Title: Xenopus laevis LOC108699321 – Pentraxin family member [A0A1L8FBB8]

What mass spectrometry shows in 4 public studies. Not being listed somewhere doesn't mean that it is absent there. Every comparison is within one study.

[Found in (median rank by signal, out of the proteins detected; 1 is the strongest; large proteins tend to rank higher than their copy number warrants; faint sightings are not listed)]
  oocytes — #220 of 5100 (1 study)
  animal cap blastomeres — #160 of 740 (1 study)

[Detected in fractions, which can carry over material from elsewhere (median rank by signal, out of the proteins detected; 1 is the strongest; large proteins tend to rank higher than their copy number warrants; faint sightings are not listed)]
  calvaria, extracted bone matrix — #43 of 360 (1 study)

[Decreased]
  dexamethasone (48 h) vs not induced — Xenopus laevis A6-MCI kidney epithelial cells (inducible Multicilin) — 1.9x (n=3)
  dexamethasone (72 h) vs not induced — Xenopus laevis A6-MCI kidney epithelial cells (inducible Multicilin) — 1.7x (n=3)